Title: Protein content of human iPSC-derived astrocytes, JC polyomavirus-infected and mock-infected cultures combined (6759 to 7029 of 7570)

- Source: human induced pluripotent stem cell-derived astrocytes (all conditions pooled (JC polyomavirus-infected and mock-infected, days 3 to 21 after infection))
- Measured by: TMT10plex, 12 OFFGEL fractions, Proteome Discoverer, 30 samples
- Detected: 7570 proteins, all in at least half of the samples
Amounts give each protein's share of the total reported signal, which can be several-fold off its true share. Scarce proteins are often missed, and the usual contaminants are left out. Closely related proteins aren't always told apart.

Myc-associated factor X (MAX): 1.8 ppm, found in 20 of 30; Low-density lipoprotein receptor-related protein 6 (LRP6): 1.8 ppm, found in 20 of 30; Guanine nucleotide-binding protein G(I)/G(S)/G(O) subunit gamma-11 (GNG11): 1.8 ppm, found in 20 of 30; Ubiquitin carboxyl-terminal hydrolase 42 (USP42): 1.8 ppm; PRKCA-binding protein (PICK1): 1.8 ppm; Mediator of RNA polymerase II transcription subunit 27 (MED27): 1.8 ppm; Centromere protein N (CENPN): 1.8 ppm; Glutaredoxin-2, mitochondrial (GLRX2): 1.8 ppm; Catechol O-methyltransferase (COMT): 1.8 ppm; 5'-deoxynucleotidase HDDC2 (HDDC2): 1.8 ppm; Fibrous sheath-interacting protein 1 (FSIP1): 1.8 ppm, found in 20 of 30; Lysophospholipid acyltransferase LPCAT4 (LPCAT4): 1.8 ppm; GATOR1 complex protein DEPDC5 (DEPDC5): 1.8 ppm, found in 20 of 30.
Sorting nexin-29 (SNX29): 1.8 ppm; Transmembrane protein 51 (TMEM51): 1.8 ppm; N-acetylneuraminate (7)9-O-acetyltransferase (CASD1): 1.8 ppm; BTB/POZ domain-containing protein KCTD17 (KCTD17): 1.8 ppm; Interleukin-17 receptor D (IL17RD): 1.8 ppm; GPI ethanolamine phosphate transferase 2, catalytic subunit (PIGG): 1.8 ppm, found in 20 of 30; Fucose mutarotase (FUOM): 1.8 ppm; ATP-binding cassette sub-family C member 3 (ABCC3): 1.8 ppm; Lethal(3)malignant brain tumor-like protein 2 (L3MBTL2): 1.8 ppm, found in 20 of 30; Probable phospholipid-transporting ATPase IIB (ATP9B): 1.8 ppm; Homocysteine-responsive endoplasmic reticulum-resident ubiquitin-like domain member 1 protein (HERPUD1): 1.8 ppm, found in 20 of 30; F-box only protein 5 (FBXO5): 1.7 ppm; Trafficking protein particle complex subunit 2B (TRAPPC2B): 1.7 ppm.
Nuclear receptor coactivator 4 (NCOA4): 1.7 ppm; USP6 N-terminal-like protein (USP6NL): 1.7 ppm; Protein Daple (CCDC88C): 1.7 ppm, found in 20 of 30; Cysteine-rich secretory protein 3 (CRISP3): 1.7 ppm; Protein CMSS1 (CMSS1): 1.7 ppm, found in 20 of 30; Sulfotransferase (SULT1A2): 1.7 ppm; Transcription factor JunB (JUNB): 1.7 ppm, found in 20 of 30; Mitochondrial amidoxime-reducing component 1 (MTARC1): 1.7 ppm; Nuclear receptor coactivator 1 (NCOA1): 1.7 ppm; Dual specificity protein phosphatase 14 (DUSP14): 1.7 ppm; Serine/threonine-protein kinase SIK2 (SIK2): 1.7 ppm, found in 20 of 30; Nuclear receptor subfamily 2 group C member 1 (NR2C1): 1.7 ppm; Distal membrane-arm assembly complex protein 2 (DMAC2): 1.7 ppm.
Adenosine receptor A1 (ADORA1): 1.7 ppm; Mannosyltransferase (PIGB): 1.7 ppm, found in 20 of 30; Cyclin-dependent kinase 14 (CDK14): 1.7 ppm, found in 20 of 30; Chromosome 10 open reading frame 61 (TCTN3): 1.7 ppm; Protein BANP (BANP): 1.7 ppm; Serine/threonine-protein kinase 17B (STK17B): 1.7 ppm; Tripartite motif-containing protein 65 (TRIM65): 1.7 ppm; Protein WWC2 (WWC2): 1.7 ppm; Caspase-2 (CASP2): 1.7 ppm; Intraflagellar transport protein 57 homolog (IFT57): 1.7 ppm; Oxidation resistance protein 1 (OXR1): 1.7 ppm; Pleckstrin homology domain-containing family G member 3 (PLEKHG3): 1.7 ppm; Transmembrane and coiled-coil domain-containing protein 4 (TMCO4): 1.7 ppm.
Glutathione-specific gamma-glutamylcyclotransferase 2 (CHAC2): 1.7 ppm; Leucine zipper putative tumor suppressor 2 (LZTS2): 1.7 ppm; Protein phosphatase Slingshot homolog 2 (SSH2): 1.7 ppm; Cytokine receptor-like factor 3 (CRLF3): 1.7 ppm, found in 20 of 30; Frizzled-1 (FZD1): 1.7 ppm; Soluble lamin-associated protein of 75 kDa (FAM169A): 1.7 ppm; Ubiquitinyl hydrolase 1 (USP32): 1.7 ppm; Ankyrin repeat domain-containing protein 39 (ANKRD39): 1.7 ppm; Ganglioside-induced differentiation-associated protein 2 (GDAP2): 1.7 ppm, found in 20 of 30; Cyclin-dependent kinase inhibitor 2A (CDKN2A): 1.7 ppm; Max-like protein X (MLX): 1.7 ppm; ADP-ribosylation factor-like protein 5B (ARL5B): 1.7 ppm; Collagen alpha-1(XXI) chain (COL21A1): 1.7 ppm.
Four-jointed box protein 1 (FJX1): 1.7 ppm; Actin-related protein 5 (ACTR5): 1.7 ppm; Transmembrane protein 209 (TMEM209): 1.6 ppm, found in 20 of 30; Probable proline--tRNA ligase, mitochondrial (PARS2): 1.6 ppm; Protein MIS12 homolog (MIS12): 1.6 ppm, found in 20 of 30; LETM1 domain-containing protein 1 (LETMD1): 1.6 ppm; ATP receptor (P2RX4): 1.6 ppm; Ataxin-7-like protein 3 (ATXN7L3): 1.6 ppm, found in 20 of 30; Serine/threonine-protein kinase STK11 (STK11): 1.6 ppm; Ubiquitin carboxyl-terminal hydrolase 3 (USP3): 1.6 ppm; [F-actin]-monooxygenase MICAL2 (MICAL2): 1.6 ppm, found in 20 of 30; Ras-related protein Rab-15 (RAB15): 1.6 ppm, found in 20 of 30; Protein sprouty homolog 1 (SPRY1): 1.6 ppm.
Methylcytosine dioxygenase TET (TET3): 1.6 ppm, found in 20 of 30; Nuclear factor of-activated T-cells, cytoplasmic 3 (NFATC3): 1.6 ppm, found in 20 of 30; Trinucleotide repeat-containing gene 6C protein (TNRC6C): 1.6 ppm; Ribosomal oxygenase 2 (RIOX2): 1.6 ppm; Cyclin-T2 (CCNT2): 1.6 ppm, found in 20 of 30; Protein kintoun (DNAAF2): 1.6 ppm; Prostate tumor-overexpressed gene 1 protein (PTOV1): 1.6 ppm; Protein N-terminal glutamine amidohydrolase (WDYHV1): 1.6 ppm, found in 20 of 30; Sentrin-specific protease 1 (SENP1): 1.6 ppm, found in 20 of 30; Tectonic-2 (TCTN2): 1.6 ppm; DNA-directed RNA polymerase III subunit RPC6 (POLR3F): 1.6 ppm; Peroxisome assembly protein 12 (PEX12): 1.6 ppm; ZZ-type zinc finger-containing protein 3 (ZZZ3): 1.6 ppm.
AF4/FMR2 family member 3 (AFF3): 1.6 ppm; DNA helicase MCM8 (MCM8): 1.6 ppm; Cytochrome b5 reductase 4 (CYB5R4): 1.6 ppm, found in 20 of 30; Metalloproteinase inhibitor 1 (TIMP1): 1.6 ppm; SHC-transforming protein 3 (SHC3): 1.6 ppm; Neuron navigator 2 (NAV2): 1.6 ppm, found in 20 of 30; Polyamine-modulated factor 1 (PMF1): 1.6 ppm; Ligand-dependent corepressor (LCOR): 1.6 ppm, found in 20 of 30; Transforming growth factor-beta-induced protein ig-h3 (TGFBI): 1.6 ppm, found in 20 of 30; Fizzy-related protein homolog (FZR1): 1.6 ppm, found in 20 of 30; Pleckstrin homology domain-containing family A member 6 (PLEKHA6): 1.6 ppm; Fructose-bisphosphate aldolase C (ALDOC): 1.6 ppm; Peptide chain release factor 1-like, mitochondrial (MTRF1L): 1.6 ppm.
F-box/WD repeat-containing protein 8 (FBXW8): 1.6 ppm; ATPase family AAA domain-containing protein 2B (ATAD2B): 1.6 ppm; Tissue factor pathway inhibitor 2 (TFPI2): 1.6 ppm, found in 20 of 30; Protein FAM171B (FAM171B): 1.6 ppm, found in 20 of 30; E3 ubiquitin-protein ligase ZNRF1 (ZNRF1): 1.6 ppm; TBC1 domain family member 16 (TBC1D16): 1.6 ppm; Protein dispatched homolog 1 (DISP1): 1.6 ppm; Methionine synthase reductase (MTRR): 1.5 ppm, found in 20 of 30; Secretogranin-2 (SCG2): 1.5 ppm; Small G protein signaling modulator 2 (SGSM2): 1.5 ppm; Gremlin-1 (GREM1): 1.5 ppm; FAS-associated death domain protein (FADD): 1.5 ppm, found in 20 of 30; Dual specificity mitogen-activated protein kinase kinase 6 (MAP2K6): 1.5 ppm, found in 20 of 30.
KICSTOR complex protein kaptin (KPTN): 1.5 ppm; Proline-rich protein 36 (PRR36): 1.5 ppm; CXXC-type zinc finger protein 5 (CXXC5): 1.5 ppm; DNA-binding protein RFX7 (RFX7): 1.5 ppm; Protein NPAT (NPAT): 1.5 ppm; E3 ubiquitin-protein ligase TRIM68 (TRIM68): 1.5 ppm, found in 20 of 30; Nuclear exosome regulator NRDE2 (NRDE2): 1.5 ppm; Phosphatidylinositol N-acetylglucosaminyltransferase subunit A (PIGA): 1.5 ppm; Oral-facial-digital syndrome 1 protein (OFD1): 1.5 ppm, found in 20 of 30; Polyamine-transporting ATPase 13A2 (ATP13A2): 1.5 ppm, found in 20 of 30; Kin of IRRE-like protein 3 (KIRREL3): 1.5 ppm, found in 20 of 30; Deubiquitinating enzyme CYLD (CYLD): 1.5 ppm; Protein FAM193A (FAM193A): 1.5 ppm, found in 20 of 30.
E3 ubiquitin-protein ligase RNF113A (RNF113A): 1.5 ppm; KICSTOR complex protein ITFG2 (ITFG2): 1.5 ppm; Plakophilin-3 (PKP3): 1.5 ppm; Thiol S-methyltransferase TMT1B (TMT1B): 1.5 ppm, found in 20 of 30; EH domain-containing protein 3 (EHD3): 1.5 ppm, found in 20 of 30; Elongator complex protein 6 (ELP6): 1.5 ppm; Protein DOP1A (DOP1A): 1.5 ppm; Chloride intracellular channel protein 3 (CLIC3): 1.5 ppm; Mitochondrial fission regulator 1-like (MTFR1L): 1.5 ppm; Histidine ammonia-lyase (HAL): 1.5 ppm, found in 20 of 30; Ral guanine nucleotide dissociation stimulator-like 1 (RGL1): 1.5 ppm; RNA helicase (DHX35): 1.5 ppm; Neugrin (NGRN): 1.5 ppm.
Transmembrane protein with metallophosphoesterase domain (TMPPE): 1.5 ppm, found in 20 of 30; Histone deacetylase (HDAC9): 1.5 ppm; Zinc finger X-chromosomal protein (ZFX): 1.5 ppm, found in 20 of 30; 55 kDa erythrocyte membrane protein (MPP1): 1.5 ppm; Smoothelin (SMTN): 1.5 ppm; Centrosomal protein of 192 kDa (CEP192): 1.5 ppm; Monocarboxylate transporter 5 (SLC16A4): 1.5 ppm; Integral membrane protein DGCR2/IDD (DGCR2): 1.5 ppm; High mobility group nucleosome-binding domain-containing protein 5 (HMGN5): 1.5 ppm; A-kinase anchor protein 10, mitochondrial (AKAP10): 1.5 ppm, found in 20 of 30; TRAF family member-associated NF-kappa-B activator (TANK): 1.5 ppm; Glycosaminoglycan xylosylkinase (FAM20B): 1.5 ppm; Proto-oncogene c-Rel (REL): 1.5 ppm.
Syntaxin-binding protein 2 (STXBP2): 1.4 ppm; Zinc finger protein 574 (ZNF574): 1.4 ppm; Guanine nucleotide exchange factor MSS4 (RABIF): 1.4 ppm, found in 20 of 30; Splicing factor ESS-2 homolog (ESS2): 1.4 ppm, found in 20 of 30; rRNA methyltransferase 1, mitochondrial (MRM1): 1.4 ppm; Histone acetyltransferase KAT2A (KAT2A): 1.4 ppm; Centrosome-associated protein ALMS1 (ALMS1): 1.4 ppm; E3 ubiquitin-protein ligase MARCHF7 (MARCH7): 1.4 ppm; Voltage-dependent L-type calcium channel subunit alpha (CACNA1C): 1.4 ppm; Protein Hook homolog 2 (HOOK2): 1.4 ppm, found in 20 of 30; Mitochondrial import inner membrane translocase subunit Tim10 B (TIMM10B): 1.4 ppm, found in 20 of 30; M-phase inducer phosphatase 3 (CDC25C): 1.4 ppm; TBC1 domain family member 9 (TBC1D9): 1.4 ppm.
Cell adhesion molecule 2 (CADM2): 1.4 ppm; Ubiquitin carboxyl-terminal hydrolase 1 (USP1): 1.4 ppm; Lysophosphatidic acid receptor 2 (LPAR2): 1.4 ppm; Netrin receptor DCC (DCC): 1.4 ppm; Zinc finger and BTB domain-containing protein 18 (ZBTB18): 1.4 ppm, found in 20 of 30; Breast cancer type 1 susceptibility protein (BRCA1): 1.4 ppm; Choline kinase alpha (CHKA): 1.4 ppm; GDP-D-glucose phosphorylase 1 (GDPGP1): 1.4 ppm; Protein tyrosine phosphatase type IVA 2 (PTP4A2): 1.4 ppm, found in 20 of 30; Protein POF1B (POF1B): 1.4 ppm; Glutaminyl-peptide cyclotransferase-like protein (QPCTL): 1.4 ppm; Selenide, water dikinase 2 (SEPHS2): 1.4 ppm; Axin-1 (AXIN1): 1.4 ppm, found in 20 of 30.
Calcitonin gene-related peptide type 1 receptor (CALCRL): 1.4 ppm; Methyl-CpG-binding domain protein 4 (MBD4): 1.4 ppm, found in 20 of 30; SNF-related serine/threonine-protein kinase (SNRK): 1.4 ppm, found in 20 of 30; Denticleless protein homolog (DTL): 1.4 ppm; Arylsulfatase J (ARSJ): 1.4 ppm; Mid1-interacting protein 1 (MID1IP1): 1.4 ppm; Zinc finger and BTB domain-containing protein 20 (ZBTB20): 1.4 ppm; TGF-beta-activated kinase 1 and MAP3K7-binding protein 3 (TAB3): 1.4 ppm; Repetin (RPTN): 1.4 ppm; Histone acetyltransferase KAT5 (KAT5): 1.4 ppm; Endoglin (ENG): 1.4 ppm; Rotatin (RTTN): 1.4 ppm, found in 29 of 30; 6-phosphofructo-2-kinase/fructose-2,6-bisphosphatase 4 (PFKFB4): 1.4 ppm, found in 20 of 30.
Lysophosphatidic acid receptor 1 (LPAR1): 1.4 ppm; rRNA methyltransferase 3, mitochondrial (MRM3): 1.4 ppm, found in 20 of 30; Zinc finger protein with KRAB and SCAN domains 4 (ZKSCAN4): 1.4 ppm, found in 20 of 30; Transmembrane protein 62 (TMEM62): 1.4 ppm; Centrosomal protein of 44 kDa (CEP44): 1.3 ppm; Histone deacetylase 8 (HDAC8): 1.3 ppm; GATA zinc finger domain-containing protein 1 (GATAD1): 1.3 ppm; D-ribitol-5-phosphate cytidylyltransferase (CRPPA): 1.3 ppm; Protein O-mannosyl-transferase TMTC2 (TMTC2): 1.3 ppm; Dedicator of cytokinesis protein 10 (DOCK10): 1.3 ppm, found in 20 of 30; Soluble calcium-activated nucleotidase 1 (CANT1): 1.3 ppm; ER membrane protein complex subunit 9 (EMC9): 1.3 ppm; Nucleosome assembly protein 1-like 5 (NAP1L5): 1.3 ppm, found in 20 of 30.
Mitotic-spindle organizing protein 2B (MZT2B): 1.3 ppm, found in 20 of 30; RWD domain-containing protein 2B (RWDD2B): 1.3 ppm; C-type lectin domain family 18 member B (CLEC18B): 1.3 ppm; Zinc finger protein 62 homolog (ZFP62): 1.3 ppm; GC-rich promoter binding protein 1, isoform CRA_c (GPBP1): 1.3 ppm; Ras association domain-containing protein 8 (RASSF8): 1.3 ppm; Protein ILRUN (ILRUN): 1.3 ppm; Keratinocyte-associated transmembrane protein 2 (KCT2): 1.3 ppm, found in 20 of 30; Electroneutral sodium bicarbonate exchanger 1 (SLC4A8): 1.3 ppm, found in 20 of 30; Protein CUSTOS (C12orf43): 1.3 ppm; BCL-6 corepressor (BCOR): 1.3 ppm; Zinc finger protein 136 (ZNF136): 1.3 ppm, found in 20 of 30; N6-Methyl-AMP deaminase (MAPDA): 1.3 ppm.
Bone morphogenetic protein receptor type-2 (BMPR2): 1.3 ppm; Cysteine sulfinic acid decarboxylase (CSAD): 1.3 ppm; Kinesin-like protein KIF16B (KIF16B): 1.3 ppm; Interferon-stimulated 20 kDa exonuclease-like 2 (ISG20L2): 1.3 ppm; BTB/POZ domain-containing protein KCTD15 (KCTD15): 1.3 ppm; Zinc finger protein SNAI2 (SNAI2): 1.3 ppm, found in 20 of 30; B-cell CLL/lymphoma 9-like protein (BCL9L): 1.3 ppm, found in 20 of 30; N-acylneuraminate-9-phosphatase (NANP): 1.3 ppm, found in 20 of 30; T-complex protein 1 subunit zeta-2 (CCT6B): 1.3 ppm, found in 20 of 30; Hephaestin (HEPH): 1.3 ppm; Ankyrin repeat domain-containing protein 27 (ANKRD27): 1.3 ppm, found in 20 of 30; RNA-binding protein 4B (RBM4B): 1.3 ppm; Uncharacterized protein KIAA1671 (KIAA1671): 1.3 ppm.
cAMP-dependent protein kinase type I-beta regulatory subunit (PRKAR1B): 1.3 ppm; Methylcytosine dioxygenase TET (TET2): 1.3 ppm, found in 20 of 30; Synapse differentiation-inducing gene protein 1 (SYNDIG1): 1.3 ppm; Mediator of RNA polymerase II transcription subunit 11 (MED11): 1.3 ppm; F-box/SPRY domain-containing protein 1 (FBXO45): 1.3 ppm; FSD1-like protein (FSD1L): 1.3 ppm, found in 20 of 30; PAX-interacting protein 1 (PAXIP1): 1.3 ppm; RAB6-interacting golgin (GORAB): 1.3 ppm, found in 20 of 30; RING finger and CHY zinc finger domain-containing protein 1 (RCHY1): 1.3 ppm; Tyrosine-protein kinase JAK2 (JAK2): 1.3 ppm, found in 20 of 30; Podocalyxin-like protein 2 (PODXL2): 1.3 ppm; Tumor suppressor candidate 3 (TUSC3): 1.3 ppm, found in 20 of 30; Phosphatase and actin regulator (MKL2): 1.3 ppm.
Protein FAM76A (FAM76A): 1.3 ppm; Mediator of RNA polymerase II transcription subunit 13 (MED13L): 1.2 ppm; Choline dehydrogenase, mitochondrial (CHDH): 1.2 ppm, found in 20 of 30; Regulator of nonsense transcripts 3A (UPF3A): 1.2 ppm; Opioid growth factor receptor-like protein 1 (OGFRL1): 1.2 ppm; Protein THEM6 (THEM6): 1.2 ppm; Membralin (TMEM259): 1.2 ppm; Abnormal spindle-like microcephaly-associated protein (ASPM): 1.2 ppm, found in 20 of 30; Pantothenate kinase 2, mitochondrial (PANK2): 1.2 ppm; Up-regulator of cell proliferation (URGCP): 1.2 ppm; Serine/threonine-protein kinase 3 (STK3): 1.2 ppm; Collagen alpha-1(XXII) chain (COL22A1): 1.2 ppm; Hyaluronan and proteoglycan link protein 4 (HAPLN4): 1.2 ppm, found in 20 of 30.
ATP-binding cassette sub-family C member 10 (ABCC10): 1.2 ppm; GRB2-associated and regulator of MAPK protein 1 (GAREM1): 1.2 ppm; Serine/threonine-protein kinase 17A (STK17A): 1.2 ppm; Protein strawberry notch homolog 1 (SBNO1): 1.2 ppm; Differentially expressed in FDCP 8 homolog (DEF8): 1.2 ppm; CCR4-NOT transcription complex subunit 6 (CNOT6): 1.2 ppm, found in 20 of 30; Bromodomain adjacent to zinc finger domain protein 2B (BAZ2B): 1.2 ppm; Sphingosine 1-phosphate receptor 3 (S1PR3): 1.2 ppm; Haloacid dehalogenase-like hydrolase domain-containing protein 3 (HDHD3): 1.2 ppm; Protein rogdi homolog (ROGDI): 1.2 ppm, found in 20 of 30; DNA-binding protein SATB2 (SATB2): 1.2 ppm.